# Rps6ka5, Ribosomal protein S6 kinase alpha-5 in Mus musculus

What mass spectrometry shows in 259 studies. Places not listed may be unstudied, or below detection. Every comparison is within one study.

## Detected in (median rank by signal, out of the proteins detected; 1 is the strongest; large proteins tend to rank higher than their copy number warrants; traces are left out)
primary neurons	rank 980 of 9200 (1 study)
forebrain	rank 940 of 7600 (1 study)
γδT17 cells	rank 950 of 6100 (1 study)
forebrain excitatory neurons	rank 860 of 4700 (1 study)
blood basophils	rank 870 of 3700 (1 study)
Purkinje cells	rank 850 of 2600 (1 study)
microglia	rank 1300 of 6300 (7 studies, 760 to 1900)
inhibitory forebrain neurons	rank 1100 of 3800 (1 study)
spleen B cells	rank 1400 of 5900 (2 studies, 1300 to 1400)
B cells	rank 1400 of 6000 (3 studies, 880 to 3600)
neural retina	rank 1400 of 6200 (2 studies, 1400 to 1500)
AML cells	rank 1400 of 5600 (1 study)
dentate gyrus granule cell layer	rank 1200 of 3700 (1 study)
cortical neurons (Mus musculus with West Nile virus)	rank 1500 of 4800 (1 study)
spinal cord stem cell cultures	rank 1500 of 4900 (1 study)
spinal cord macrophages	rank 2100 of 8400 (1 study)
cerebellum	rank 1500 of 4500 (10 studies, middle half 1300 to 1600)
preMegE bone marrow progenitors	rank 1500 of 4200 (1 study)
round spermatids	rank 1900 of 7000 (1 study)
dorsal root ganglion	rank 2200 of 8800 (2 studies, 780 to 3600)
subcutaneous adipose tissue	rank 2200 of 8700 (1 study)
cortical projection neurons	rank 900 of 1400 (1 study)
lung tumor	rank 1700 of 4400 (1 study)
hematopoietic progenitor cells	rank 2200 of 6600 (1 study)
cortical neurons	rank 2000 of 5500 (6 studies, 1400 to 2800)
retina	rank 1900 of 4500 (9 studies, middle half 1700 to 2100)
astrocytes	rank 2300 of 6800 (2 studies, 2100 to 2500)
activated B cells	rank 2500 of 7800 (2 studies, 1900 to 3100)
cerebral cortex	rank 2300 of 6600 (7 studies, 660 to 5000)
lung neutrophils	rank 1800 of 4000 (2 studies)
blood myeloid cells	rank 2200 of 6000 (1 study)
thalamus	rank 2700 of 8800 (1 study)
embryonic cerebral cortex	rank 2300 of 6200 (2 studies, 2100 to 2500)
bone marrow inflammatory monocytes	rank 2400 of 6700 (1 study)
forearm bone	rank 2400 of 6400 (1 study)
heart left ventricle	rank 2100 of 5100 (2 studies, 2000 to 2300)
naive CD4+ T cells	rank 1900 of 4200 (2 studies, 1600 to 2300)
visceral adipose tissue	rank 2800 of 8700 (1 study)
muscle stem cells	rank 2300 of 5900 (2 studies, 1400 to 3300)
preCFU-E bone marrow progenitors	rank 2000 of 4400 (1 study)
pelvis	rank 2400 of 6100 (1 study)
midbrain	rank 2200 of 5100 (1 study)
diaphragm	rank 2500 of 6100 (1 study)
bone marrow pro/pre-B cells	rank 2000 of 4200 (1 study)
activated CD4+ T cells	rank 2100 of 4400 (1 study)
mast cells	rank 2600 of 6600 (1 study)
Hoxb8-derived neutrophils	rank 2000 of 3900 (1 study)
neocortex	rank 2300 of 5100 (1 study)
spermatocytes	rank 2700 of 7000 (1 study)
natural killer cells	rank 2200 of 4600 (2 studies, 1600 to 2800)
striatum	rank 2500 of 5700 (7 studies, 910 to 3500)
embryo head	rank 2800 of 7400 (1 study)
spinal cord neural stem cells	rank 2400 of 5400 (1 study)
bone marrow monocytes	rank 2100 of 4100 (1 study)
femur	rank 2600 of 6200 (1 study)
marginal zone B cells	rank 2300 of 4900 (1 study)
cortical GFP-negative cells	rank 2300 of 4700 (1 study)
splenic marginal zone B cells	rank 2400 of 4900 (1 study)
bone marrow neutrophils	rank 2100 of 4000 (3 studies, 1900 to 2600)
thymus	rank 3000 of 7800 (3 studies, 1100 to 3300)
cultured hippocampal neurons	rank 2300 of 4400 (1 study)
brain endothelial cells	rank 2700 of 6400 (2 studies, 2400 to 3100)
C2C12 cells	rank 2900 of 7200 (1 study)
dentate gyrus	rank 2400 of 4700 (1 study)
synovial fluid cells	rank 1900 of 3100 (1 study)
brain	rank 2700 of 6000 (26 studies, middle half 2300 to 3200)
lineage-negative bone marrow cells	rank 2200 of 4000 (1 study)
NIH-3T3 cells	rank 2700 of 6200 (2 studies, 1700 to 3800)
CGR8 cells	rank 2700 of 6000 (1 study)
spinal cord	rank 2600 of 5400 (2 studies, 2300 to 2900)
olfactory bulb	rank 2600 of 5200 (2 studies, 2500 to 2800)
CD4+ T cells	rank 3100 of 7100 (7 studies, 2300 to 5100)
CD8+ T cells	rank 3000 of 6700 (5 studies, 2300 to 3500)
blood progenitor cells	rank 3400 of 8300 (1 study)
Th2 cells	rank 3100 of 7200 (2 studies, 1300 to 4900)
kidney glomerulus	rank 3500 of 8800 (1 study)
MH22a cells	rank 3000 of 6300 (1 study)
spleen	rank 3300 of 7800 (8 studies, middle half 2300 to 4000)
T cells	rank 3100 of 6800 (2 studies, 1900 to 4300)
fetal liver HSPCs	rank 2200 of 3300 (1 study)
alveolar macrophages	rank 2400 of 4000 (1 study)
hippocampal neurons	rank 3300 of 7300 (2 studies, 2400 to 4200)
cortical cultures	rank 2600 of 4200 (1 study)
right atrium	rank 2900 of 5500 (2 studies, 2100 to 3700)
brown adipose tissue	rank 3000 of 6000 (3 studies, 2000 to 3900)
bone marrow	rank 3400 of 7600 (2 studies, 3000 to 3900)
cortico-hippocampal neurons	rank 2400 of 3800 (1 study)
nucleus accumbens	rank 2900 of 5400 (1 study)
left atrium	rank 2900 of 5300 (2 studies, 2400 to 3500)
hippocampus	rank 3000 of 5400 (20 studies, middle half 2300 to 3700)
Hoxb8 progenitor cells	rank 2900 of 4800 (1 study)
immortalized macrophages	rank 2900 of 4900 (1 study)
glomeruli	rank 4100 of 9700 (1 study)
naive CD8+ T cells	rank 2900 of 4700 (2 studies, 2600 to 3200)
BMA3.1A7 cells	rank 3200 of 5500 (1 study)
adipose tissue	rank 3400 of 6500 (1 study)
testis	rank 3500 of 6600 (6 studies, 2500 to 5900)
Ba/F3 cells	rank 3200 of 5300 (2 studies, 2800 to 3600)
bone marrow-derived macrophages	rank 3500 of 6300 (5 studies, 1900 to 4200)
cultured microglia	rank 3700 of 7000 (1 study)
cortical cultures (Mus musculus with Human alphaherpesvirus 1)	rank 2800 of 4100 (1 study)
sciatic nerve	rank 3600 of 6800 (2 studies, 3400 to 3800)
soleus muscle	rank 3100 of 5000 (3 studies, 2600 to 3300)
calvaria	rank 3000 of 4600 (1 study)
corpus callosum	rank 3200 of 5100 (2 studies, 2900 to 3500)
colon	rank 3900 of 7500 (1 study)
heart	rank 3500 of 6000 (5 studies, 1000 to 4300)
immortalized bone marrow-derived macrophages	rank 3200 of 4900 (3 studies, 2700 to 4400)
embryonic stem cells	rank 3900 of 7200 (4 studies, 3000 to 5500)
epididymal white adipose tissue	rank 3200 of 4800 (1 study)
cytotoxic T cells	rank 3900 of 6800 (3 studies, 3600 to 4200)
splenic red pulp macrophages	rank 3800 of 6400 (1 study)
prefrontal cortex	rank 3600 of 5600 (2 studies, 3000 to 4100)
spermatogonia	rank 4100 of 7300 (1 study)
kidney	rank 4300 of 8200 (3 studies, 4000 to 5000)
liver	rank 3900 of 6500 (3 studies, 3500 to 4500)
peritoneal macrophages	rank 4000 of 6800 (1 study)
lung	rank 4400 of 7900 (7 studies, 3100 to 5300)
podocytes	rank 4300 of 7400 (1 study)
RAW264.7 cells	rank 3900 of 5700 (2 studies, 3700 to 4100)
hypothalamus	rank 4000 of 6000 (3 studies, 2200 to 4100)
MutuDC cells	rank 4200 of 6400 (1 study)
stomach	rank 4700 of 8000 (2 studies)
ovary	rank 4600 of 7900 (1 study)
IMG microglial cells	rank 4600 of 7700 (2 studies, 4500 to 4800)
embryonic fibroblasts	rank 4700 of 7600 (6 studies, 3800 to 6000)
subcutaneous white adipose tissue	rank 4600 of 7100 (2 studies, 4200 to 5100)
posterior presomitic mesoderm	rank 4800 of 7400 (1 study)
skeletal muscle	rank 4600 of 6500 (3 studies, 2200 to 5100)
anterior presomitic mesoderm	rank 5000 of 7500 (1 study)
intestine	rank 5200 of 8000 (1 study)
somites	rank 5100 of 7500 (1 study)

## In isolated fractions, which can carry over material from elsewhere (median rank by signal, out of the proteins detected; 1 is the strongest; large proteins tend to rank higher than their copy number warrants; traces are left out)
brain, pericentric heterochromatin	rank 380 of 2800 (1 study)
hippocampus, cytosol	rank 1600 of 7800 (1 study)
cerebral cortex, cytosol	rank 1700 of 8200 (1 study)
bone marrow, cytoplasm	rank 1900 of 7300 (1 study)

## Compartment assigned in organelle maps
cytoplasm (UniProt gives nucleus)	liver

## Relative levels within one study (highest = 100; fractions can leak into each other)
right atrium 100, left atrium 62, right ventricle 20, left ventricle 9
brain 100, liver 32, kidney 31
thymus 100, spleen 47, lung 9
microglia 100, cultured microglia 8, BV-2 cells 2
cerebellum 100, hippocampus 32, cerebral cortex 22
brain 100, kidney 35, liver 33
dorsal spinal cord 100, dorsal root ganglion 93, sciatic nerve 76, paw skin 35
cerebellum 100, striatum 39, olfactory bulb 35, septum 35, down to frontal cortex 30

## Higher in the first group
primary B cells from mouse lymph nodes; MYCi361 vs untreated, both activated: 1.7x (n=3)
mouse Ba/F3 cells expressing FLT3-ITD with the insertion in the juxtamembrane domain; quizartinib (24 h) vs untreated: 1.6x (n=4)
mouse Ba/F3 cells expressing FLT3-ITD with the insertion in the tyrosine kinase domain; quizartinib (24 h) vs untreated: 1.6x (n=4)
subcellular fractions of mouse Ba/F3 cells expressing FLT3-ITD in the juxtamembrane domain; midostaurin (100 nM, 24 h) vs untreated: 2.9x (n=3)
mouse E14 embryonic stem cells; mTOR inhibitor (48 h) vs untreated: 1.9x (n=3)
mouse EPP2 pancreatic cancer cells with doxycycline-induced Cas9; 50 nM rapamycin (40 h) vs DMSO in Ctu1 knockout cells: 1.9x (n=5)
mouse EPP2 pancreatic cancer cells with doxycycline-induced Cas9; 50 nM rapamycin (40 h) vs DMSO in Elp3 knockout cells: 2x (n=5)
neutrophils differentiated from mouse Hoxb8 cells for 4 days vs mouse Hoxb8 cell-derived progenitors, before differentiation; day 4 neutrophils vs day 0 progenitors, control cells: 1.7x (n=3)
mini-gut organoids grown from mouse Lgr5+ intestinal stem cells in Matrigel; differentiated enterocyte-like state (Wnt inhibition with IWP-2) vs crypt-like state (Wnt stimulation with CHIR99021): 4.7x (n=3)
mini-gut organoids grown in Matrigel from mouse Lgr5+ intestinal stem cells; differentiated (Wnt inhibition, IWP-2) vs crypt-like (Wnt stimulation, CHIR99021): 4.5x (n=3)
quiescent primary lung fibroblasts from mice, grown to confluence in culture; 450 mOsm/l medium vs 350 mOsm/l control, both at 37 °C: 1.3x (n=2)
neocortex lysate of CD-1 mice; E15.5 vs E14: 2.4x (n=3)
sorted male germ cells from mouse testis; zygotene vs leptotene spermatocytes: 1.9x (n=3)
spleen of C57BL/6J mice; 4 weeks vs 1 week of age: 1.9x (n=10)
testis of six-week-old male C57 mice; NHWD870 (4 mg/kg, 3 weeks) vs untreated: 1.4x (n=3)

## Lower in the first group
primary B cells from mouse lymph nodes, activated in culture; LPS + IL-4 stimulation vs naive: 7.3x (n=3)
primary B cells from mouse lymph nodes; activated vs naive: 5.4x (n=3)
CD19+ B cells sorted from lymph nodes of adult C57BL/6 mice; LPS and IL-4 (24 h) vs naive: 3.2x (n=3)
B cells purified from lymph nodes of adult C57BL/6 mice; anti-CD40 + IL-4 (40 h) vs naive: 5.8x (n=3)
B cells purified from lymph nodes of adult C57BL/6 mice; anti-IgM (40 h) vs naive: 13x (n=3)
B cells purified from lymph nodes of adult C57BL/6 mice; anti-IgM + anti-CD40 (40 h) vs naive: 16x (n=3)
B cells purified from lymph nodes of adult C57BL/6 mice; anti-IgM + anti-CD40 + IL-4 (40 h) vs naive: 22x (n=3)
B cells purified from lymph nodes of adult C57BL/6 mice; anti-IgM + IL-4 (40 h) vs naive: 6.8x (n=3)
cytoplasmic fraction of bone marrow cells from INR leukemic mice co-cultured with bone marrow endothelial cells; Compound 27 Elovl1 inhibitor (5 days) vs vehicle: 2x (n=3)
primary CD4+ T cells from mice transduced with an empty vector; CD3/CD28 activation for 24 h vs non-stimulated, empty vector: 1.7x (n=4)
CD8+ T cells from wild-type mice; CD3/CD28 stimulation for 48 h vs not stimulated, Foxk1 knockout: 4x (n=4)
EpCAM+ colonic epithelial cells sorted from distal colon of C57BL/6 mice; wild-type C. rodentium-attached cells (6 dpi) vs uninfected: 1.5x (n=3)
EpCAM+ colonic epithelial cells sorted from distal colon of C57BL/6 mice; CRM12 C. rodentium-attached cells (6 dpi) vs uninfected: 1.6x (n=3)
gastrocnemius muscle of adult male mice; muscle-specific Taz knockout vs wild type, both on high-fat control diet: 1.7x (n=5)
mouse embryonic stem cell-derived gastruloids; 72 h vs 0 h: 1.6x (n=3)
immortalized bone-marrow-derived macrophages from mice; Pam3CSK4 (100 ng/mL, 6 h) vs untreated: 1.9x (n=3)
immortalized mouse macrophages (wild type); LPS (6 h) vs untreated: 3.7x (n=3)
immortalized mouse macrophages (wild type); LPS (24 h) vs untreated: 1.7x (n=3)
immortalized mouse macrophages with CRISPR MARCKS knockout; LPS (6 h) vs untreated, in MARCKS knockout cells: 2.1x (n=3)
immortalized mouse macrophages with CRISPR MARCKS knockout; LPS (24 h) vs untreated, in MARCKS knockout cells: 3.9x (n=3)
cultured primary mouse mast cells; IgE, IL-4 and IL-33 vs untreated: 1.7x (n=4)
mouse NIH-3T3 fibroblasts; valinomycin vs vehicle: 1.9x (n=3)

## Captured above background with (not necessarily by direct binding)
anti-HA pull-downs from mouse B3 pre-B cells; HA-IKZF1 wild-type pull-down vs control cells pull-down: quantified only in IKZF1 wild type (n=3)

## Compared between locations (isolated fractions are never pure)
Mus musculus; cerebellum vs frontal cortex: 3.3x higher (n=8)
Mus musculus; GFP-positive interneurons vs GFP-negative cells, both sham: 2.1x lower (n=6)
Mus musculus; dentate gyrus granule cells vs CA pyramidal cells: 4.6x higher (n=2)
Mus musculus; kidney vs brain: 3.3x lower (n=2)
Mus musculus; kidney vs brain: 2.9x lower (n=2)
heart tissue of mice; left atrium vs left ventricle: 7.1x higher (n=3)
Mus musculus; liver vs brain: 3.1x lower (n=2)
Mus musculus; preCFU-E vs preMegE, both wild type: 1.8x lower (n=3)
heart tissue of mice; right atrium vs right ventricle: 5x higher (n=3)
Mus musculus T-cell blasts; TIS vs parental cell lysate: 3.3x higher (n=3)

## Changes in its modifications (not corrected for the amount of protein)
S375 phosphorylation (Q8C050): 3T3-L1 adipocytes differentiated in culture from fibroblasts; insulin stimulation vs no insulin, both untreated: quantified only in control insulin (n=4)
S375 and/or S380 phosphorylation (Q8C050): mouse Ba/F3 pro-B cells expressing JAK2; EPO vs untreated, wild-type JAK2: 2.9x higher (n=4)
S375 and/or S380 phosphorylation (Q8C050): mouse Ba/F3 pro-B cells expressing JAK2; ruxolitinib and EPO vs EPO alone, wild-type JAK2: 7.8x lower (n=4)
S816 phosphorylation (Q8C050): hippocampus of adult male C57BL/6N mice; pilocarpine-induced status epilepticus vs mock treatment, both 24 h after, diazepam given to both: 2.1x lower (n=4)
S853 phosphorylation (Q8C050): Erk1-knockout, Erk2-null mouse embryonic stem cells expressing analogue-sensitive Erk2 Q103A and inducible cRAF-ErT2; 4OHT induction of cRAF-ErT2 (2 h) vs non-induced, both with DMSO: 1.4x higher (n=3)
S862 phosphorylation (Q8C050): mouse 3T3-L1 adipocytes differentiated in culture; dexamethasone vs untreated, both insulin-stimulated: 2.1x lower (n=4)
S862 phosphorylation (Q8C050): mouse 3T3-L1 adipocytes differentiated in culture; dexamethasone vs untreated, both unstimulated: 2.2x lower (n=4)
S862 phosphorylation (Q8C050): mouse Ba/F3 pro-B cells expressing JAK2 V617F; MEK inhibitor vs DMSO: 1.7x higher (n=4)
T815 phosphorylation (Q8C050): cortex of 4-6 week-old mice; TrkC D240A;D242A knock-in vs wild type: 1.4x higher (n=4)
T838 phosphorylation (Q8C050): hippocampus of adult male C57BL/6N mice; pilocarpine-induced status epilepticus vs mock treatment, both 4 h after, diazepam given to both: 1.7x lower (n=4)
T839 phosphorylation (Q8C050): hippocampus of adult male C57BL/6N mice; pilocarpine-induced status epilepticus vs mock treatment, both 4 h after, diazepam given to both: 1.6x lower (n=4)
Y358 phosphorylation (Q8C050): mouse 3T3-L1 adipocytes differentiated in culture; insulin (100 nM, 10 min) vs no insulin, in control cells: 3.8x higher (n=6)
Y358 phosphorylation (Q8C050): mouse 3T3-L1 adipocytes differentiated in culture; insulin (100 nM, 10 min) vs no insulin, in dexamethasone-treated cells: 6.4x higher (n=4)
Y358 phosphorylation (Q8C050): mouse 3T3-L1 adipocytes differentiated in culture; insulin (100 nM, 10 min) vs no insulin, in TNF-treated cells: 7.1x higher (n=4)